**Proteins in decellularized bovine ovarian medulla extracellular matrix (1 to 368 of 2208)**

The ovarian medulla is the vascular inner core of the ovary. Here it was decellularized from cattle ovaries to obtain extracellular matrix for hydrogel fabrication. Samples of two types, labelled F and L, are combined here.

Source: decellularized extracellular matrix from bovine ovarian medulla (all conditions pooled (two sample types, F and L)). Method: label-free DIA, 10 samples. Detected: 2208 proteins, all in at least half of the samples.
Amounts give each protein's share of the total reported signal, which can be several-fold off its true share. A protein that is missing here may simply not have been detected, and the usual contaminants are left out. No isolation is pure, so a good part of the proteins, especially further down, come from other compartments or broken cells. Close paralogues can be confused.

1. COL1A1 – Collagen alpha-1(I) chain | 18%, annotated in: secreted and extracellular space
2. COL1A2 – Collagen alpha-2(I) chain | 8.6%, annotated in: secreted and extracellular space
3. TPM1 – Tropomyosin alpha-1 chain | 5.7%, annotated in: cytoplasm and cytoskeleton
4. VIM – Vimentin | 3.3%, annotated in: cytoplasm and cytoskeleton
5. HSPB1 – Heat shock protein beta-1 | 2.5%, annotated in: cytoplasm and nucleus
6. ACTA1 – Actin, alpha skeletal muscle | 2.3%, annotated in: cytoplasm and cytoskeleton
7. DPT – Dermatopontin | 2.3%, annotated in: secreted and extracellular space
8. H2BC12 – Histone H2B type 1-K | 1.8%, annotated in: nucleus and chromosome
9. TUBA1D – Tubulin alpha-1D chain | 1.7%, annotated in: cytoplasm and cytoskeleton
10. TGM2 – Protein-glutamine gamma-glutamyltransferase 2 | 1.5%, annotated in: cytoplasm and cytosol
11. HBB – Hemoglobin subunit beta | 1.5%
12. COL6A3 – Collagen type VI alpha 3 chain | 1.4%
13. DES – Desmin | 1.4%, annotated in: cytoplasm and myofibril
14. LUM – Lumican | 1.3%, annotated in: secreted and extracellular space
15. FMOD – Fibromodulin | 1.1%, annotated in: secreted and extracellular space
16. COL6A1 – Collagen type VI alpha 1 chain | 1.1%
17. MYL6 – Myosin light polypeptide 6 | 1.1%
18. HBA – Hemoglobin subunit alpha | 0.99%
19. LMNA – Lamin A/C | 0.77%
20. TUBB5 – Tubulin beta-5 chain | 0.65%, annotated in: cytoplasm and cytoskeleton
21. G3N0V0 – Uncharacterized protein | 0.61%
22. OLFML1 – Olfactomedin like 1 | 0.58%
23. TINAGL1 – Tubulointerstitial nephritis antigen like 1 | 0.58%
24. GAPDH – Glyceraldehyde-3-phosphate dehydrogenase | 0.54%, annotated in: cytoplasm and cytosol
25. COL6A2 – Collagen type VI alpha 2 chain | 0.51%
26. ALB – Albumin | 0.51%, annotated in: secreted
27. COL14A1 – Collagen type XIV alpha 1 chain | 0.5%
28. NID1 – NID1 protein | 0.5%
29. PRELP – Prolargin | 0.48%, annotated in: secreted and extracellular space
30. C3 – Complement C3 | 0.48%, annotated in: secreted and cell surface
31. BANF1 – Barrier-to-autointegration factor | 0.46%, annotated in: nucleus and chromosome
32. TUBB4B – Tubulin beta-4B chain | 0.45%, annotated in: cytoplasm and cytoskeleton
33. COL12A1 – Collagen alpha-1(XII) chain | 0.44%
34. IGL@ – IGL@ protein | 0.42%
35. MYL9 – Myosin regulatory light polypeptide 9 | 0.41%, annotated in: cytoplasm and cytoskeleton
36. ACTB/ACTG1 – Actin, cytoplasmic 1 | 0.4%, annotated in: cytoplasm and cytoskeleton
37. MFAP4 – Microfibril-associated glycoprotein 4 | 0.39%, annotated in: secreted and extracellular space
38. NID2 – NID2 protein | 0.36%
39. OLFML3 – Olfactomedin-like protein 3 | 0.33%, annotated in: secreted
40. H3-3A – Histone H3.3 | 0.31%, annotated in: nucleus and chromosome
41. H1-3/H1-2 – Histone H1.3 | 0.31%, annotated in: nucleus and chromosome
42. OGN – Mimecan | 0.3%, annotated in: secreted and extracellular space
43. HSP90B1 – Endoplasmin | 0.29%, annotated in: endoplasmic reticulum and sarcoplasmic reticulum lumen
44. H2AJ – Histone H2A.J | 0.28%, annotated in: nucleus and chromosome
45. ASPN – Asporin | 0.28%, annotated in: secreted and extracellular space
46. FLNA – Filamin A | 0.26%
47. ACTG2 – Actin, gamma-enteric smooth muscle | 0.26%, annotated in: cytoplasm and cytoskeleton
48. A0A6B9SCV7 – Ig lamda chain variable region | 0.26%
49. CLU – Clusterin | 0.25%, annotated in: secreted and nucleus
50. HSPG2 – Heparan sulfate proteoglycan 2 | 0.24%
51. YWHAZ – 14-3-3 protein zeta/delta | 0.24%, annotated in: cytoplasm and melanosome
52. FBLN5 – Fibulin-5 | 0.24%, annotated in: secreted and extracellular space
53. PRDX4 – Peroxiredoxin-4 | 0.22%, annotated in: cytoplasm and endoplasmic reticulum
54. PPIA – Peptidyl-prolyl cis-trans isomerase A | 0.21%, annotated in: cytoplasm and secreted
55. EEF1A1 – Elongation factor 1-alpha 1 | 0.21%, annotated in: cytoplasm and nucleus
56. HOOK2 – Hook microtubule tethering protein 2 | 0.21%, detected in 9 of 10
57. CTRB1 – CTRB1 protein | 0.2%
58. FGB – Fibrinogen beta chain | 0.2%, annotated in: secreted
59. HSP90AA1 – Heat shock protein HSP 90-alpha | 0.2%, annotated in: nucleus and cytoplasm
60. APOA1 – Apolipoprotein A-I | 0.19%, annotated in: secreted
61. SFPQ – Splicing factor proline and glutamine rich | 0.19%
62. TGFBI – Transforming growth factor-beta-induced protein ig-h3 | 0.18%, annotated in: secreted and extracellular space
63. P00974 – Pancreatic trypsin inhibitor | 0.18%, annotated in: secreted
64. ATP5F1B – ATP synthase F(1) complex catalytic subunit beta, mitochondrial | 0.18%, annotated in: mitochondrion
65. LMNB1 – LMNB1 protein | 0.17%
66. EMILIN1 – Elastin microfibril interfacer 1 | 0.17%
67. COL5A2 – Collagen type V alpha 2 chain | 0.17%
68. VCAN – Versican core protein | 0.17%, annotated in: secreted and extracellular space
69. PRDX2 – Peroxiredoxin-2 | 0.16%, annotated in: cytoplasm
70. FGA – Fibrinogen alpha chain | 0.16%, annotated in: secreted
71. CFH – Complement factor H | 0.16%, annotated in: secreted
72. LOX – Protein-lysine 6-oxidase | 0.16%, annotated in: secreted and extracellular space
73. TUBA4A – Tubulin alpha-4A chain | 0.15%, annotated in: cytoplasm and cytoskeleton
74. SYCN – Syncollin | 0.15%
75. ALDOA – Fructose-bisphosphate aldolase | 0.15%
76. PTP – Lithostathine | 0.14%, annotated in: secreted
77. PPIB – Peptidyl-prolyl cis-trans isomerase B | 0.14%, annotated in: endoplasmic reticulum and melanosome
78. A0A3Q1M3L6 – Ig-like domain-containing protein | 0.14%
79. SERPINH1 – Serpin H1 | 0.14%, annotated in: endoplasmic reticulum
80. MYLK – Myosin light chain kinase, smooth muscle | 0.14%, annotated in: cytoplasm and cell projection
81. PDIA3 – Protein disulfide-isomerase A3 | 0.13%, annotated in: endoplasmic reticulum and melanosome
82. GSN – Gelsolin | 0.13%, annotated in: cytoplasm and cytoskeleton
83. YWHAE – 14-3-3 protein epsilon | 0.13%, annotated in: nucleus and cytoplasm
84. ANXA5 – Annexin A5 | 0.13%
85. SEPTIN11 – Septin-11 | 0.13%, annotated in: cytoplasm and cytoskeleton
86. VTN – Vitronectin | 0.13%
87. HSPA8 – Heat shock cognate 71 kDa protein | 0.13%, annotated in: cytoplasm and melanosome
88. CNN1 – Calponin-1 | 0.13%
89. DPYSL2 – Dihydropyrimidinase-related protein 2 | 0.13%, annotated in: cytoplasm and cytosol
90. PKM – Pyruvate kinase | 0.12%
91. SRSF3 – Serine/arginine-rich splicing factor 3 | 0.12%, annotated in: nucleus and cytoplasm
92. TUBB6 – Tubulin beta-6 chain | 0.12%, annotated in: cytoplasm and cytoskeleton
93. SBSPON – Somatomedin-B and thrombospondin type-1 domain-containing protein | 0.12%, annotated in: secreted and extracellular space
94. MYH11 – MYH11 protein | 0.11%
95. LAMC1 – Laminin subunit gamma 1 | 0.11%
96. DPYSL3 – DPYSL3 protein | 0.11%
97. MGP – Matrix Gla protein | 0.11%, annotated in: secreted
98. SEPTIN2 – Septin-2 | 0.11%, annotated in: cytoplasm and cytoskeleton
99. ANXA2 – Annexin A2 | 0.11%, annotated in: secreted and extracellular space
100. CALM – Calmodulin | 0.11%, annotated in: cytoplasm and cytoskeleton
101. YWHAG – 14-3-3 protein gamma | 0.11%, annotated in: cytoplasm and cytosol
102. MYL3 – Myosin light chain 3 | 0.11%
103. ACTN1 – Alpha-actinin-1 | 0.11%, annotated in: cytoplasm and cytoskeleton
104. SYNM – Synemin | 0.11%
105. HSPA6 – Heat shock protein family A (Hsp70) member 6 | 0.11%
106. COL18A1 – COL18A1 protein | 0.11%
107. H4C9 – Histone H4 | 0.11%
108. A0A3Q1LFQ2 – Uncharacterized protein | 0.1%
109. LOC100847119 – Uncharacterized protein | 0.1%
110. LAMB2 – Laminin, beta 2 (laminin S) | 0.1%
111. COL4A1 – Collagen alpha-1(IV) chain | 0.1%, annotated in: secreted and extracellular space
112. MYH10 – Myosin-10 | 0.1%, annotated in: cell projection and lamellipodium
113. CCN5 – Cellular communication network factor 5 | 0.1%
114. HSPB6 – Heat shock protein beta-6 | 0.1%, annotated in: cytoplasm and nucleus
115. ISYNA1 – Inositol-3-phosphate synthase 1 | 0.1%, annotated in: cytoplasm
116. VCL – Metavinculin | 0.097%
117. GC – Vitamin D-binding protein | 0.095%, annotated in: secreted
118. LMNB2 – Lamin B2 | 0.094%
119. TPM4 – Tropomyosin 4 | 0.089%
120. SPON1 – Spondin-1 | 0.088%, annotated in: secreted and extracellular space
121. LOC107131209 – Uncharacterized protein | 0.086%
122. DCN – Decorin | 0.085%, annotated in: secreted and extracellular space
123. PLAC9 – Placenta-specific protein 9 | 0.085%, annotated in: secreted
124. CAPZA2 – F-actin-capping protein subunit alpha-2 | 0.084%
125. RACK1 – Small ribosomal subunit protein RACK1 | 0.083%, annotated in: cell membrane and cytoplasm
126. S100A4 – Protein S100-A4 | 0.082%, annotated in: secreted and nucleus
127. FGG – Fibrinogen gamma-B chain | 0.081%, annotated in: secreted
128. GNB2 – Guanine nucleotide-binding protein G(I)/G(S)/G(T) subunit beta-2 | 0.081%, annotated in: cytoplasm and perinuclear region
129. APOH – Beta-2-glycoprotein 1 | 0.081%, annotated in: secreted
130. PYCR3 – Pyrroline-5-carboxylate reductase 3 | 0.078%, annotated in: cytoplasm
131. COL4A3 – Collagen alpha-3(IV) chain | 0.078%, annotated in: secreted and extracellular space
132. SEPTIN7 – Septin-7 | 0.077%, annotated in: cytoplasm and chromosome
133. GPX3 – Glutathione peroxidase 3 | 0.076%, annotated in: secreted
134. LSM8 – U6 snRNA-associated Sm-like protein LSm8 | 0.076%, annotated in: nucleus
135. HRG – Histidine-rich glycoprotein | 0.075%, annotated in: secreted
136. TAGLN – Transgelin | 0.074%, annotated in: cytoplasm
137. ACTN4 – Alpha-actinin-4 | 0.072%, annotated in: nucleus and cytoplasm
138. A0A3Q1LSF0 – Ig-like domain-containing protein | 0.071%
139. COL5A3 – Collagen type V alpha 3 chain | 0.071%
140. HSPA1B/HSPA1A – Heat shock 70 kDa protein 1B | 0.07%, annotated in: cytoplasm and cytoskeleton
141. PTGES3 – Prostaglandin E synthase 3 | 0.07%, annotated in: cytoplasm
142. PLG – Plasminogen | 0.07%, annotated in: secreted
143. COL4A5 – Collagen type IV alpha 5 chain | 0.07%
144. CAVIN1 – Caveolae associated protein 1 | 0.068%
145. BUB3 – Mitotic checkpoint protein BUB3 | 0.067%, annotated in: nucleus and chromosome
146. AHNAK – AHNAK nucleoprotein | 0.066%
147. FN1 – Fibronectin | 0.064%, annotated in: secreted and extracellular space
148. ECSOD – Superoxide dismutase | 0.063%
149. EZR – Ezrin | 0.062%, annotated in: apical cell membrane and cell projection
150. HSPA5 – Endoplasmic reticulum chaperone BiP | 0.061%, annotated in: endoplasmic reticulum and melanosome
151. LAMA4 – Laminin subunit alpha 4 | 0.059%
152. PDIA6 – Protein disulfide-isomerase A6 | 0.059%
153. COL4A2 – Collagen alpha-2(IV) chain | 0.059%, annotated in: secreted and extracellular space
154. PRDX1 – Peroxiredoxin-1 | 0.058%, annotated in: cytoplasm
155. ATP5F1A – ATP synthase F(1) complex subunit alpha, mitochondrial | 0.058%, annotated in: mitochondrion and cell membrane
156. HNRNPM – Heteroous nuclear ribonucleoprotein M | 0.058%
157. PFDN1 – Prefoldin subunit 1 | 0.058%
158. VWA1 – von Willebrand factor A domain-containing protein 1 | 0.057%, annotated in: secreted and extracellular space
159. A0A6B9SF49 – Ig lamda chain variable region | 0.057%
160. MASP2 – Mannan binding lectin serine peptidase 2 | 0.057%
161. FHL1 – Four and a half LIM domains 1 | 0.056%
162. IGK – IGK protein | 0.056%
163. DCTN2 – Dynactin subunit 2 | 0.055%, annotated in: cytoplasm and cytoskeleton
164. GNAS – Guanine nucleotide-binding protein G(s) subunit alpha isoforms short | 0.055%, annotated in: cell membrane
165. YWHAQ – 14-3-3 protein theta | 0.054%, annotated in: cytoplasm
166. COL15A1 – Collagen type XV alpha 1 chain | 0.054%
167. LTBP4 – Latent transforming growth factor beta binding protein 4 | 0.053%
168. TPM2 – Tropomyosin beta chain | 0.053%, annotated in: cytoplasm and cytoskeleton
169. FBLN1 – Fibulin-1 | 0.053%
170. ITIH4 – Inter-alpha-trypsin inhibitor heavy chain H4 | 0.052%, annotated in: secreted
171. RPSA – Small ribosomal subunit protein uS2 | 0.052%, annotated in: cell membrane and cytoplasm
172. SNRPG – Small nuclear ribonucleoprotein G | 0.052%, annotated in: cytoplasm and cytosol
173. TUBB2A – Tubulin beta chain | 0.052%
174. LSM3 – U6 snRNA-associated Sm-like protein LSm3 | 0.051%, annotated in: nucleus
175. SRSF6 – Serine/arginine-rich splicing factor 6 | 0.051%, annotated in: nucleus
176. EEF1B – Elongation factor 1-beta | 0.051%
177. SUB1 – Activated RNA polymerase II transcriptional coactivator p15 | 0.05%
178. PI15 – Peptidase inhibitor 15 | 0.049%
179. EFEMP1 – EGF containing fibulin extracellular matrix protein 1 | 0.048%
180. EEF2 – Elongation factor 2 | 0.048%, annotated in: cytoplasm and nucleus
181. EEF1D – Elongation factor 1-delta | 0.048%
182. MFAP2 – Microfibrillar-associated protein 2 | 0.047%, annotated in: secreted and extracellular space
183. GNB1 – Guanine nucleotide-binding protein G(I)/G(S)/G(T) subunit beta-1 | 0.047%
184. ILK – Scaffold protein ILK | 0.047%, annotated in: cell junction and focal adhesion
185. KIF12 – Protein AMBP | 0.045%
186. TLN1 – Talin 1 | 0.045%
187. YWHAB – 14-3-3 protein beta/alpha | 0.045%, annotated in: cytoplasm and melanosome
188. LAMB1 – Laminin subunit beta 1 | 0.045%
189. SRSF2 – Serine/arginine-rich splicing factor 2 | 0.045%, annotated in: nucleus and nucleoplasm
190. ITIH2 – Inter-alpha-trypsin inhibitor heavy chain H2 | 0.045%
191. S100A11 – Protein S100 | 0.044%
192. SERPINA3-2/SERPINA3-1 – Serpin A3-2 | 0.044%, annotated in: cytoplasmic vesicle and secretory vesicle
193. EIF4A1 – Eukaryotic initiation factor 4A-I | 0.044%, annotated in: cytoplasm and perinuclear region
194. LAMA5 – Laminin subunit alpha 5 | 0.044%
195. MECP2 – Methyl-CpG-binding protein 2 | 0.044%
196. SPARC – SPARC | 0.044%, annotated in: secreted and extracellular space
197. FBN1 – Fibrillin-1 | 0.044%, annotated in: secreted and extracellular space
198. PRPF19 – Pre-mRNA-processing factor 19 | 0.043%, annotated in: nucleus and nucleoplasm
199. COX5A – Cytochrome c oxidase subunit 5A, mitochondrial | 0.043%, annotated in: mitochondrion
200. EFEMP2 – EGF containing fibulin extracellular matrix protein 2 | 0.043%
201. PPP2R1A – Serine/threonine-protein phosphatase 2A 65 kDa regulatory subunit A alpha isoform | 0.043%, annotated in: cytoplasm and nucleus
202. KNG1 – Kininogen-1 | 0.043%, annotated in: secreted and extracellular space
203. PDLIM3 – PDZ and LIM domain protein 3 | 0.042%, annotated in: cytoplasm and myofibril
204. HSPA2 – Heat shock-related 70 kDa protein 2 | 0.042%, annotated in: cytoplasm and cytoskeleton
205. ALDH3A2 – Aldehyde dehydrogenase | 0.042%, detected in 6 of 10
206. AEBP1 – AE binding protein 1 | 0.042%
207. HNRNPH1 – Heteroous nuclear ribonucleoprotein H1 | 0.041%
208. RPS21 – Small ribosomal subunit protein eS21 | 0.041%, annotated in: cytoplasm and cytosol
209. LGALS1 – Galectin-1 | 0.041%, annotated in: secreted and extracellular space
210. G5E513 – Ig mu chain C region | 0.04%
211. CFB – Complement factor B | 0.04%, annotated in: secreted and cell surface
212. HNRNPA2B1 – Heterogeneous nuclear ribonucleoproteins A2/B1 | 0.04%, annotated in: nucleus and nucleoplasm
213. LOXL1 – Lysyl oxidase homolog 1 | 0.04%, annotated in: secreted and extracellular space
214. VDAC2 – Non-selective voltage-gated ion channel VDAC2 | 0.039%, annotated in: mitochondrion and membrane
215. BGN – Biglycan | 0.039%, annotated in: secreted and extracellular space
216. SERPINC1 – Antithrombin-III | 0.039%, annotated in: secreted and extracellular space
217. COL3A1 – Collagen alpha-1(III) chain | 0.039%
218. LASP1 – LIM and SH3 domain protein 1 | 0.039%, annotated in: cytoplasm and cell cortex
219. ASRGL1 – Isoaspartyl peptidase/L-asparaginase | 0.038%, annotated in: cytoplasm
220. FERMT2 – FERMT2 protein | 0.038%
221. RPLP2 – Large ribosomal subunit protein P2 | 0.038%
222. TKT – Transketolase | 0.038%
223. LPP – LIM domain containing preferred translocation partner in lipoma | 0.037%
224. COL16A1 – Collagen type XVI alpha 1 chain | 0.037%
225. COPE – Coatomer subunit epsilon | 0.037%, annotated in: cytoplasm and Golgi
226. MDH2 – Malate dehydrogenase, mitochondrial | 0.036%, annotated in: mitochondrion
227. FHL2 – Four and a half LIM domains protein 2 | 0.036%, annotated in: cytoplasm and nucleus
228. CELA3B – Chymotrypsin-like elastase family, member 3B | 0.036%
229. CUTA – Protein CutA | 0.036%
230. PCBP1 – Poly(rC)-binding protein 1 | 0.036%, annotated in: nucleus and cytoplasm
231. SNRPF – Small nuclear ribonucleoprotein F | 0.035%, annotated in: cytoplasm and cytosol
232. VAT1 – Vesicle amine transport 1 | 0.035%
233. CFL1 – Cofilin-1 | 0.034%, annotated in: nucleus and cytoplasm
234. SEPTIN8 – Septin-8 | 0.034%, annotated in: cytoplasm and cytoskeleton
235. HNRNPU – Heterogeneous nuclear ribonucleoprotein U (Scaffold attachment factor A) | 0.034%
236. COL4A6 – Collagen type IV alpha 6 chain | 0.034%
237. ITIH1 – Inter-alpha-trypsin inhibitor heavy chain H1 | 0.034%, annotated in: secreted
238. CLEC3B – Tetranectin | 0.034%, annotated in: secreted
239. COL5A1 – Collagen type V alpha 1 chain | 0.034%
240. VCP – Transitional endoplasmic reticulum ATPase | 0.033%, annotated in: cytoplasm and cytosol
241. HSP90AB1 – Heat shock protein HSP 90-beta | 0.033%, annotated in: cytoplasm and melanosome
242. TGFB1I1 – Transforming growth factor beta-1-induced transcript 1 protein | 0.033%, annotated in: cell junction and focal adhesion
243. MIF – Macrophage migration inhibitory factor | 0.033%, annotated in: secreted and cytoplasm
244. GPX1 – Glutathione peroxidase 1 | 0.032%, annotated in: cytoplasm and mitochondrion
245. A0A3Q1LPG0 – Ig-like domain-containing protein | 0.032%
246. HNRNPK – Heterogeneous nuclear ribonucleoprotein K | 0.032%, annotated in: cytoplasm and nucleus
247. CRP – Pentaxin | 0.032%
248. UQCRC1 – Cytochrome b-c1 complex subunit 1, mitochondrial | 0.032%, annotated in: mitochondrion
249. PRPH – Peripherin | 0.032%, annotated in: cytoplasm and cytoskeleton
250. MAMDC2 – MAM domain containing 2 | 0.032%
251. PSMB6 – Proteasome subunit beta type-6 | 0.031%, annotated in: cytoplasm and nucleus
252. ECM1 – Extracellular matrix protein 1 | 0.031%
253. SERPINF1 – Pigment epithelium-derived factor | 0.031%, annotated in: secreted and melanosome
254. ANXA1 – Annexin A1 | 0.03%, annotated in: nucleus and cytoplasm
255. PFDN2 – Prefoldin subunit 2 | 0.03%, annotated in: nucleus and cytoplasm
256. HPX – Hemopexin | 0.03%, annotated in: secreted
257. PGK1 – Phosphoglycerate kinase 1 | 0.03%, annotated in: cytoplasm and cytosol
258. MAP1B – Microtubule associated protein 1B | 0.03%
259. SRSF1 – Serine/arginine-rich splicing factor 1 | 0.03%, annotated in: cytoplasm and nucleus
260. A2M – Alpha-2-macroglobulin | 0.029%, annotated in: secreted
261. CAPZA1 – F-actin-capping protein subunit alpha-1 | 0.029%, annotated in: cytoplasm and cytoskeleton
262. HMGB1 – High mobility group protein B1 | 0.029%, annotated in: nucleus and chromosome
263. PALLD – Palladin, cytoskeletal associated protein | 0.029%
264. G6PD – Glucose-6-phosphate 1-dehydrogenase | 0.028%
265. SRSF7 – Serine/arginine-rich splicing factor 7 | 0.028%, annotated in: nucleus and cytoplasm
266. HNRNPL – Heteroous nuclear ribonucleoprotein L | 0.028%
267. CP – Ceruloplasmin | 0.028%
268. RTCB – RNA-splicing ligase RtcB homolog | 0.028%, annotated in: nucleus and cytoplasm
269. A0A6B9SBS4 – Ig lamda chain variable region | 0.028%
270. CSRP1 – Cysteine and glycine-rich protein 1 | 0.028%, annotated in: nucleus
271. MYH9 – Myosin heavy chain 9 | 0.028%
272. PRKCSH – Glucosidase 2 subunit beta | 0.028%, annotated in: endoplasmic reticulum
273. NPM1 – Nucleophosmin | 0.028%, annotated in: nucleus and nucleolus
274. H1-0 – Histone H1.0 | 0.028%, annotated in: nucleus and chromosome
275. CRYAB – Alpha-crystallin B chain | 0.027%, annotated in: cytoplasm and nucleus
276. TXNDC5 – Thioredoxin domain containing 5 | 0.027%
277. SND1 – Staphylococcal nuclease domain-containing protein 1 | 0.027%, annotated in: cytoplasm and nucleus
278. APOA4 – Apolipoprotein A-IV | 0.027%, annotated in: secreted
279. IQGAP1 – IQ motif containing GTPase activating protein 1 | 0.027%
280. DSTN – Destrin | 0.027%
281. ERLIN2 – Erlin-2 | 0.027%, annotated in: endoplasmic reticulum
282. CSRP2 – Cysteine and glycine-rich protein 2 | 0.027%, annotated in: nucleus
283. LSM7 – LSM7 homolog, U6 small nuclear RNA and mRNA degradation associated | 0.027%
284. DBN1 – Drebrin 1 | 0.026%
285. POLR2C – DNA-directed RNA polymerase II subunit RPB3 | 0.026%, annotated in: nucleus
286. WDR1 – WD repeat-containing protein 1 | 0.026%, annotated in: cytoplasm and cytoskeleton
287. LRRC17 – Leucine rich repeat containing 17 | 0.026%
288. ALDOC – Fructose-bisphosphate aldolase | 0.026%
289. FHL3 – Four and a half LIM domains protein 3 | 0.026%, annotated in: nucleus and cytoplasm
290. CRIP1 – Cysteine-rich protein 1 | 0.025%
291. RPS8 – Small ribosomal subunit protein eS8 | 0.025%, annotated in: cytoplasm and membrane
292. P4HB – Protein disulfide-isomerase | 0.025%, annotated in: endoplasmic reticulum and melanosome
293. CCT8 – T-complex protein 1 subunit theta | 0.025%, annotated in: cytoplasm and cytoskeleton
294. DYNC1I2 – Cytoplasmic dynein 1 intermediate chain 2 | 0.025%, annotated in: cytoplasm and cytoskeleton
295. MACROH2A1 – Core histone macro-H2A | 0.025%
296. TUFM – Elongation factor Tu, mitochondrial | 0.025%, annotated in: mitochondrion
297. PDIA4 – Protein disulfide-isomerase A4 | 0.024%, annotated in: endoplasmic reticulum and melanosome
298. AKR7A2 – Aldo-keto reductase family 7 member A2 | 0.024%
299. TPM3 – Tropomyosin alpha-3 chain | 0.024%, detected in 9 of 10, annotated in: cytoplasm and cytoskeleton
300. MAT2B – Methionine adenosyltransferase 2 subunit beta | 0.024%
301. SAP18 – Histone deacetylase complex subunit SAP18 | 0.024%, annotated in: nucleus and cytoplasm
302. TXN – Thioredoxin | 0.024%, annotated in: nucleus and cytoplasm
303. PPP1CB – Serine/threonine-protein phosphatase PP1-beta catalytic subunit | 0.024%, annotated in: cytoplasm and nucleus
304. RPL30 – Large ribosomal subunit protein eL30 | 0.024%, annotated in: cytoplasm
305. PEBP1 – Phosphatidylethanolamine-binding protein 1 | 0.024%, annotated in: cytoplasm
306. RPS27A – Ubiquitin-ribosomal protein eS31 fusion protein | 0.024%, annotated in: cytoplasm and nucleus
307. SNRPD3 – Small nuclear ribonucleoprotein Sm D3 | 0.024%
308. LIMS2 – LIM and senescent cell antigen-like-containing domain protein 2 | 0.024%, annotated in: cell junction and focal adhesion
309. ACTR1A – Actin related protein 1A | 0.023%
310. RPS27L – Small ribosomal subunit protein eS27-like | 0.023%
311. HNRNPD – Heteroous nuclear ribonucleoprotein D | 0.023%
312. EIF3I – Eukaryotic translation initiation factor 3 subunit I | 0.023%, annotated in: cytoplasm
313. TNXB – Tenascin XB | 0.023%
314. YWHAH – 14-3-3 protein eta | 0.023%, annotated in: cytoplasm
315. CCT5 – CCT-epsilon | 0.022%
316. ITGA7 – Integrin subunit alpha 7 | 0.022%
317. CALR – Calreticulin | 0.022%, annotated in: endoplasmic reticulum and cytoplasm
318. HRG – Histidine-rich glycoprotein | 0.022%
319. SPTAN1 – Spectrin alpha, non-erythrocytic 1 | 0.022%
320. SDHB – Succinate dehydrogenase [ubiquinone] iron-sulfur subunit, mitochondrial | 0.022%, annotated in: mitochondrion
321. A0A3Q1LI44 – Ig-like domain-containing protein | 0.022%
322. POSTN – Periostin | 0.022%
323. CAVIN3 – Caveolae-associated protein 3 | 0.022%, annotated in: cytoplasm and membrane
324. IDH1 – Isocitrate dehydrogenase [NADP] cytoplasmic | 0.022%, annotated in: cytoplasm and cytosol
325. GPI – Glucose-6-phosphate isomerase | 0.022%, detected in 8 of 10, annotated in: cytoplasm and secreted
326. RPA3 – Replication protein A3 | 0.021%
327. CALD1 – Non-muscle caldesmon | 0.021%
328. ANXA6 – Annexin A6 | 0.021%, annotated in: cytoplasm and melanosome
329. C9 – Complement component C9 | 0.021%, annotated in: secreted and target cell membrane
330. HNRPC – Heterogeneous nuclear ribonucleoprotein C (C1/C2) | 0.021%
331. FLNC – Filamin C | 0.021%
332. RUVBL2 – RuvB-like 2 | 0.021%, annotated in: nucleus and nucleoplasm
333. LSM2 – U6 snRNA-associated Sm-like protein LSm2 | 0.021%
334. GANAB – Glucosidase II alpha subunit | 0.021%
335. DDX1 – ATP-dependent RNA helicase DDX1 | 0.021%, annotated in: nucleus and cytoplasm
336. PPIH – Peptidyl-prolyl cis-trans isomerase H | 0.021%, annotated in: nucleus and cytoplasm
337. HNRNPA3 – Heteroous nuclear ribonucleoprotein A3 | 0.021%
338. SPTBN1 – Spectrin beta chain | 0.021%
339. PRKAR2B – cAMP-dependent protein kinase type II-beta regulatory subunit | 0.021%, annotated in: cytoplasm and cell membrane
340. HNRNPF – Heterogeneous nuclear ribonucleoprotein F | 0.021%, annotated in: nucleus and nucleoplasm
341. MATN2 – MATN2 protein | 0.021%
342. BRK1 – BRICK1 subunit of SCAR/WAVE actin nucleating complex | 0.02%
343. ELOC – Elongin-C | 0.02%, annotated in: nucleus
344. AGRN – Agrin | 0.02%
345. CRIP2 – Cysteine-rich protein 2 | 0.02%
346. NES – Nestin | 0.02%
347. ES1 – Glutamine amidotransferase like class 1 domain containing 3A | 0.02%
348. IDH2 – Isocitrate dehydrogenase [NADP], mitochondrial | 0.02%, annotated in: mitochondrion
349. RPS12 – Small ribosomal subunit protein eS12 | 0.02%, annotated in: nucleus and nucleolus
350. LMCD1 – LIM and cysteine-rich domains protein 1 | 0.02%, annotated in: cytoplasm and nucleus
351. DDX39B – Spliceosome RNA helicase DDX39B | 0.02%, annotated in: nucleus and cytoplasm
352. IGFBP7 – IGFBP7 protein | 0.02%
353. CAPNS1 – Calpain small subunit 1 | 0.02%, annotated in: cytoplasm and cell membrane
354. RAB1B – Ras-related protein Rab-1B | 0.019%, annotated in: cytoplasm and membrane
355. PCNA – Proliferating cell nuclear antigen | 0.019%, annotated in: nucleus
356. ECM2 – Extracellular matrix protein 2 | 0.019%, annotated in: secreted and extracellular space
357. PSMC3 – Proteasome 26S subunit, ATPase 3 | 0.019%
358. HNRNPR – HNRNPR protein | 0.019%
359. TNS1 – Tensin-1 | 0.019%, annotated in: cell surface and cell junction
360. TFF2 – TFF2 protein | 0.019%
361. CCT3 – T-complex protein 1 subunit gamma | 0.019%, annotated in: cytoplasm
362. DYNLL2 – Dynein light chain 2, cytoplasmic | 0.019%, annotated in: cytoplasm and cytoskeleton
363. SORBS1 – Sorbin and SH3 domain containing 1 | 0.019%
364. LTBP2 – Latent-transforming growth factor beta-binding protein 2 | 0.019%, annotated in: secreted and extracellular space
365. RPL31 – Large ribosomal subunit protein eL31 | 0.018%, detected in 9 of 10, annotated in: cytoplasm
366. CAPN2 – Calpain-2 catalytic subunit | 0.018%, annotated in: cytoplasm and cell membrane
367. PCBP2 – Poly(rC) binding protein 2 | 0.018%
368. SNRNP70 – U1 small nuclear ribonucleoprotein 70 kDa | 0.018%, annotated in: nucleus and nucleoplasm

Collagen I chains rank first, alongside dermatopontin, lumican, fibromodulin, prolargin, asporin and collagen VI. Tropomyosin, desmin, smooth-muscle gamma actin and myosin light chains probably come from the smooth muscle of the many medullary vessels. Haemoglobin is relatively prominent, consistent with blood retained in this vascular region.